== A0A287LG02 (Uncharacterized protein) in Hordeum vulgare ==

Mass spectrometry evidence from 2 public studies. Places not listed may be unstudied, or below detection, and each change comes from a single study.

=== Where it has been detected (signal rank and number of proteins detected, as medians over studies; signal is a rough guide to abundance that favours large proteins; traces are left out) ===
root  no. 600 of 1900 (1 study)
shoot  no. 620 of 1800 (1 study)
root tip  no. 970 of 3900 (1 study)